Candida albicans SEC27 (Coatomer subunit beta') [A0A1D8PPV5]

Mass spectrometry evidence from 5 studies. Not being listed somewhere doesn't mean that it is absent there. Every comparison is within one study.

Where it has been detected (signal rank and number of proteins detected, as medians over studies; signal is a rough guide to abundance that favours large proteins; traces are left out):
  cultured cells: no. 410 of 3600 (3 studies, 400 to 820)
  bone marrow-derived macrophages (Mus musculus with Candida albicans): no. 1400 of 9300 (1 study)

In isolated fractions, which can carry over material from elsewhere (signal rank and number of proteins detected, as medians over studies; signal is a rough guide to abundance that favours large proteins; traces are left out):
  cultured cells, mitochondria: no. 280 of 2000 (1 study)